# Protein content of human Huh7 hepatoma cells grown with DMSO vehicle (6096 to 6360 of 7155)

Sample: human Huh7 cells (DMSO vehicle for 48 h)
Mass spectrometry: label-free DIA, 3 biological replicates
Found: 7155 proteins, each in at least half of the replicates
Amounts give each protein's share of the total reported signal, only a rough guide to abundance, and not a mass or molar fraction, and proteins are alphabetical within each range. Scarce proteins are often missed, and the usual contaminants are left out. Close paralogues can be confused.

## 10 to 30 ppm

| gene | description |
| --- | --- |
| ACD | Adrenocortical dysplasia protein homolog |
| ADGRA3 | Adhesion G protein-coupled receptor A3 |
| AEBP2 | Zinc finger protein AEBP2 |
| APAF1 | Apoptotic protease-activating factor 1 |
| ARHGAP39 | Rho GTPase-activating protein 39 |
| ARHGAP5 | Rho GTPase-activating protein 5 |
| ARHGEF17 | Rho guanine nucleotide exchange factor 17 |
| ATG13 | Autophagy-related protein 13 |
| BAK1 | Bcl-2 homologous antagonist/killer |
| BCAP29 | B-cell receptor-associated protein 29 |
| BCL9 | B-cell CLL/lymphoma 9 protein |
| BLOC1S4 | Biogenesis of lysosome-related organelles complex 1 subunit 4 |
| C15orf40 | UPF0235 protein C15orf40 |
| C1GALT1C1 | C1GALT1-specific chaperone 1 |
| CCM2 | Cerebral cavernous malformations 2 protein |
| CNTROB | Centrobin |
| COMMD1 | COMM domain-containing protein 1 |
| COQ3 | Ubiquinone biosynthesis O-methyltransferase, mitochondrial |
| CORO7 | Coronin-7 |
| CRCP | DNA-directed RNA polymerase III subunit RPC9 |
| CTNNBIP1 | Beta-catenin-interacting protein 1 |
| DCAF6 | DDB1- and CUL4-associated factor 6 |
| DCP2 | m7GpppN-mRNA hydrolase |
| DIPK2A | Divergent protein kinase domain 2A |
| DMAC2L | ATP synthase subunit s, mitochondrial |
| DNAJC15 | DnaJ homolog subfamily C member 15 |
| DPP8 | Dipeptidyl peptidase 8 |
| DROSHA | Ribonuclease 3 |
| EHBP1 | EH domain-binding protein 1 |
| ENTPD6 | Ectonucleoside triphosphate diphosphohydrolase 6 |
| EPDR1 | Mammalian ependymin-related protein 1 |
| ERCC4 | DNA repair endonuclease XPF |
| FAM118B | Protein FAM118B |
| FAM83B | Protein FAM83B |
| FBXO21 | F-box only protein 21 |
| FBXO42 | F-box only protein 42 |
| FBXO45 | F-box/SPRY domain-containing protein 1 |
| FZR1 | Fizzy-related protein homolog |
| GBA2 | Non-lysosomal glucosylceramidase |
| GCC1 | GRIP and coiled-coil domain-containing protein 1 |
| GGPS1 | Geranylgeranyl pyrophosphate synthase |
| GGT7 | Glutathione hydrolase 7 |
| GMNN | Geminin |
| GPATCH2 | G patch domain-containing protein 2 |
| GPCPD1 | Glycerophosphocholine phosphodiesterase GPCPD1 |
| GPSM1 | G-protein-signaling modulator 1 |
| GRAMD1A | Protein Aster-A |
| GSKIP | GSK3B-interacting protein |
| GTSE1 | G2 and S phase-expressed protein 1 |
| HJURP | Holliday junction recognition protein |
| KBTBD4 | Kelch repeat and BTB domain-containing protein 4 |
| KCNK1 | Potassium channel subfamily K member 1 |
| KCTD10 | BTB/POZ domain-containing adapter for CUL3-mediated RhoA degradation protein 3 |
| KDM6B | Lysine-specific demethylase 6B |
| KIF15 | Kinesin-like protein KIF15 |
| KLHL11 | Kelch-like protein 11 |
| KLHL26 | Kelch-like protein 26 |
| LDLRAP1 | Low density lipoprotein receptor adapter protein 1 |
| LMF1 | Lipase maturation factor 1 |
| MAP4K2 | Mitogen-activated protein kinase kinase kinase kinase 2 |
| MCRS1 | Microspherule protein 1 |
| MRM2 | rRNA methyltransferase 2, mitochondrial |
| MRTFA | Myocardin-related transcription factor A |
| MTFR1 | Mitochondrial fission regulator 1 |
| NFATC1 | Nuclear factor of activated T-cells, cytoplasmic 1 |
| PAN2 | PAN2-PAN3 deadenylation complex catalytic subunit PAN2 |
| PARG | Poly(ADP-ribose) glycohydrolase |
| PBX2 | Pre-B-cell leukemia transcription factor 2 |
| PEAK1 | Inactive tyrosine-protein kinase PEAK1 |
| PPP1R16A | Protein phosphatase 1 regulatory subunit 16A |
| PPP1R9A | Neurabin-1 |
| PRAME | Melanoma antigen preferentially expressed in tumors |
| PRUNE1 | Exopolyphosphatase PRUNE1 |
| PTAR1 | Protein prenyltransferase alpha subunit repeat-containing protein 1 |
| PWWP2A | PWWP domain-containing protein 2A |
| RAB3IL1 | Guanine nucleotide exchange factor for Rab-3A |
| RAB3IP | Rab-3A-interacting protein |
| RAP2A | Ras-related protein Rap-2a |
| SIGIRR | Single Ig IL-1-related receptor |
| SMPD2 | Sphingomyelin phosphodiesterase 2 |
| SNX19 | Sorting nexin-19 |
| STAT6 | Signal transducer and activator of transcription 6 |
| STK11 | Serine/threonine-protein kinase STK11 |
| STMN3 | Stathmin-3 |
| SYNE3 | Nesprin-3 |
| TAF1B | TATA box-binding protein-associated factor RNA polymerase I subunit B |
| TFAP2A | Transcription factor AP-2-alpha |
| TMEM184C | Transmembrane protein 184C |
| TMEM222 | Transmembrane protein 222 |
| TMEM67 | Meckelin |
| TNFRSF18 | Tumor necrosis factor receptor superfamily member 18 |
| TOMM40L | Mitochondrial import receptor subunit TOM40B |
| TRIM36 | E3 ubiquitin-protein ligase TRIM36 |
| TRMT11 | tRNA (guanine(10)-N(2))-methyltransferase TRMT11 |
| TTC13 | Tetratricopeptide repeat protein 13 |
| TWSG1 | Twisted gastrulation protein homolog 1 |
| TXNRD3 | Thioredoxin reductase 3 |
| UBAC1 | Ubiquitin-associated domain-containing protein 1 |
| WDR13 | WD repeat-containing protein 13 |
| WDR41 | WD repeat-containing protein 41 |
| ZBTB11 | Zinc finger and BTB domain-containing protein 11 |
| ZBTB43 | Zinc finger and BTB domain-containing protein 43 |
| ZFAND2B | AN1-type zinc finger protein 2B |
| ZNHIT2 | Zinc finger HIT domain-containing protein 2 |
| ZYG11B | Protein zyg-11 homolog B |
| ZZEF1 | Zinc finger ZZ-type and EF-hand domain-containing protein 1 |

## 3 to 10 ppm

| gene | protein |
| --- | --- |
| ABCC5 | ATP-binding cassette sub-family C member 5 |
| ACOX3 | Peroxisomal acyl-coenzyme A oxidase 3 |
| ACSM3 | Acyl-coenzyme A synthetase ACSM3, mitochondrial |
| ADAP1 | Arf-GAP with dual PH domain-containing protein 1 |
| AGFG2 | Arf-GAP domain and FG repeat-containing protein 2 |
| AKR1C3 | Aldo-keto reductase family 1 member C3 |
| AKT2 | RAC-beta serine/threonine-protein kinase |
| ARL8A | ADP-ribosylation factor-like protein 8A |
| ARSB | Arylsulfatase B |
| ATF6B | Cyclic AMP-dependent transcription factor ATF-6 beta |
| ATP11B | Phospholipid-transporting ATPase IF |
| ATP7A | Copper-transporting ATPase 1 |
| ATRN | Attractin |
| BAG1 | BAG family molecular chaperone regulator 1 |
| BANP | Protein BANP |
| BCAR3 | Breast cancer anti-estrogen resistance protein 3 |
| BCL3 | B-cell lymphoma 3 protein |
| BEND3 | BEN domain-containing protein 3 |
| BLM | RecQ-like DNA helicase BLM |
| BLTP3B | Bridge-like lipid transfer protein family member 3B |
| BORCS6 | BLOC-1-related complex subunit 6 |
| BRCA1 | Breast cancer type 1 susceptibility protein |
| BTBD1 | BTB/POZ domain-containing protein 1 |
| C1orf50 | Uncharacterized protein C1orf50 |
| C2CD2L | Phospholipid transfer protein C2CD2L |
| C3orf38 | Uncharacterized protein C3orf38 |
| C5orf24 | UPF0461 protein C5orf24 |
| CAMKK2 | Calcium/calmodulin-dependent protein kinase kinase 2 |
| CCN1 | CCN family member 1 |
| CCNT2 | Cyclin-T2 |
| CCP110 | Centriolar coiled-coil protein of 110 kDa |
| CDCA7 | Cell division cycle-associated protein 7 |
| CHD7 | Chromodomain-helicase-DNA-binding protein 7 |
| CLK1 | Dual specificity protein kinase CLK1 |
| CMTR2 | Cap-specific mRNA (nucleoside-2'-O-)-methyltransferase 2 |
| CNEP1R1 | Nuclear envelope phosphatase-regulatory subunit 1 |
| CNTNAP3 | Contactin-associated protein-like 3 |
| COPRS | Coordinator of PRMT5 and differentiation stimulator |
| CORO2A | Coronin-2A |
| CRLF1 | Cytokine receptor-like factor 1 |
| CSNK1G2 | Casein kinase I isoform gamma-2 |
| CYRIA | CYFIP-related Rac1 interactor A |
| DAB2IP | Disabled homolog 2-interacting protein |
| DAGLB | Diacylglycerol lipase-beta |
| DAPK3 | Death-associated protein kinase 3 |
| DEGS1 | Sphingolipid delta(4)-desaturase DES1 |
| DENND6A | Protein DENND6A |
| DMTN | Dematin |
| EPHB3 | Ephrin type-B receptor 3 |
| ERCC5 | DNA excision repair protein ERCC-5 |
| ERICH1 | Glutamate-rich protein 1 |
| ERO1B | ERO1-like protein beta |
| ETV3 | ETS translocation variant 3 |
| F3 | Tissue factor |
| FAM118A | Protein FAM118A |
| FBXL20 | F-box/LRR-repeat protein 20 |
| FBXO30 | F-box only protein 30 |
| FUT11 | GDP-fucose protein O-fucosyltransferase 4 |
| GATAD1 | GATA zinc finger domain-containing protein 1 |
| GNPTAB | N-acetylglucosamine-1-phosphotransferase subunits alpha/beta |
| GON4L | GON-4-like protein |
| GTPBP6 | Putative GTP-binding protein 6 |
| GTPBP8 | GTP-binding protein 8 |
| HECTD4 | Probable E3 ubiquitin-protein ligase HECTD4 |
| HEXIM2 | Protein HEXIM2 |
| HLCS | Biotin--protein ligase |
| HMMR | Hyaluronan mediated motility receptor |
| HYAL2 | Hyaluronidase-2 |
| IFT140 | Intraflagellar transport protein 140 homolog |
| IFT22 | Intraflagellar transport protein 22 homolog |
| IFT46 | Intraflagellar transport protein 46 homolog |
| IFT56 | Intraflagellar transport protein 56 |
| KANSL1 | KAT8 regulatory NSL complex subunit 1 |
| KDM4B | Lysine-specific demethylase 4B |
| KIAA1217 | Sickle tail protein homolog |
| KLHDC3 | Kelch domain-containing protein 3 |
| KNL1 | Outer kinetochore KNL1 complex subunit KNL1 |
| LETMD1 | LETM1 domain-containing protein 1 |
| LIAS | Lipoyl synthase, mitochondrial |
| LIG4 | DNA ligase 4 |
| MAP3K11 | Mitogen-activated protein kinase kinase kinase 11 |
| MAP3K4 | Mitogen-activated protein kinase kinase kinase 4 |
| MAP3K6 | Mitogen-activated protein kinase kinase kinase 6 |
| MARCHF6 | E3 ubiquitin-protein ligase MARCHF6 |
| MDM4 | Protein Mdm4 |
| MEX3C | RNA-binding E3 ubiquitin-protein ligase MEX3C |
| MICALL2 | MICAL-like protein 2 |
| MITD1 | MIT domain-containing protein 1 |
| MTHFSD | Methenyltetrahydrofolate synthase domain-containing protein |
| MTMR12 | Myotubularin-related protein 12 |
| NADSYN1 | Glutamine-dependent NAD(+) synthetase |
| NES | Nestin |
| NFKBIE | NF-kappa-B inhibitor epsilon |
| NHEJ1 | Non-homologous end-joining factor 1 |
| NME6 | Nucleoside diphosphate kinase 6 |
| NUDT18 | 8-oxo-dGDP phosphatase NUDT18 |
| ODF2 | Outer dense fiber protein 2 |
| OXNAD1 | Oxidoreductase NAD-binding domain-containing protein 1 |
| PAFAH2 | Platelet-activating factor acetylhydrolase 2, cytoplasmic |
| PANK3 | Pantothenate kinase 3 |
| PARVB | Beta-parvin |
| PCDHB10 | Protocadherin beta-10 |
| PDCD7 | Programmed cell death protein 7 |
| PDPK1 | 3-phosphoinositide-dependent protein kinase 1 |
| PDSS1 | All trans-polyprenyl-diphosphate synthase PDSS1 |
| PECR | Peroxisomal trans-2-enoyl-CoA reductase |
| PEDS1 | Plasmanylethanolamine desaturase 1 |
| PI4K2B | Phosphatidylinositol 4-kinase type 2-beta |
| PIMREG | Protein PIMREG |
| PIP4K2B | Phosphatidylinositol 5-phosphate 4-kinase type-2 beta |
| PKNOX1 | Homeobox protein PKNOX1 |
| PLPP1 | Phospholipid phosphatase 1 |
| POM121 | Nuclear envelope pore membrane protein POM 121 |
| PPM1H | Protein phosphatase 1H |
| PRELID3B | PRELI domain containing protein 3B |
| PRXL2A | Peroxiredoxin-like 2A |
| PTCD2 | Pentatricopeptide repeat-containing protein 2, mitochondrial |
| PTPRS | Receptor-type tyrosine-protein phosphatase S |
| RAD54B | DNA repair and recombination protein RAD54B |
| RBMS1 | RNA-binding motif, single-stranded-interacting protein 1 |
| RHEBL1 | GTPase RhebL1 |
| RTN4RL2 | Reticulon-4 receptor-like 2 |
| SEMA4G | Semaphorin-4G |
| SFMBT1 | Scm-like with four MBT domains protein 1 |
| SLC1A1 | Excitatory amino acid transporter 3 |
| SLC43A3 | Equilibrative nucleobase transporter 1 |
| SLC50A1 | Sugar transporter SWEET1 |
| SLC5A3 | Sodium/myo-inositol cotransporter |
| SMYD2 | N-lysine methyltransferase SMYD2 |
| SPRED1 | Sprouty-related, EVH1 domain-containing protein 1 |
| STK11IP | Serine/threonine-protein kinase 11-interacting protein |
| TAB2 | TGF-beta-activated kinase 1 and MAP3K7-binding protein 2 |
| TBC1D20 | TBC1 domain family member 20 |
| TMCO4 | Transmembrane and coiled-coil domain-containing protein 4 |
| TMEM120A | Transmembrane protein 120A |
| TMEM59 | Transmembrane protein 59 |
| TNRC18 | Trinucleotide repeat-containing gene 18 protein |
| TNS2 | Tensin-2 |
| TOM1L2 | TOM1-like protein 2 |
| TOR3A | Torsin-3A |
| TRIM13 | E3 ubiquitin-protein ligase TRIM13 |
| TRIM41 | E3 ubiquitin-protein ligase TRIM41 |
| TTF2 | Transcription termination factor 2 |
| TTPAL | Alpha-tocopherol transfer protein-like |
| TWNK | Twinkle mtDNA helicase |
| UBAP1 | Ubiquitin-associated protein 1 |
| UBE2J2 | Ubiquitin-conjugating enzyme E2 J2 |
| USP42 | Ubiquitin carboxyl-terminal hydrolase 42 |
| VCAN | Versican core protein |
| WDR24 | GATOR2 complex protein WDR24 |
| WDR37 | WD repeat-containing protein 37 |
| WRN | Bifunctional 3'-5' exonuclease/ATP-dependent helicase WRN |
| XPA | DNA repair protein complementing XP-A cells |
| ZBTB40 | Zinc finger and BTB domain-containing protein 40 |
| ZBTB9 | Zinc finger and BTB domain-containing protein 9 |
| ZC3HAV1L | Zinc finger CCCH-type antiviral protein 1-like |
| ZFPM1 | Zinc finger protein ZFPM1 |
| ZNF281 | Zinc finger protein 281 |
| ZNF644 | Zinc finger protein 644 |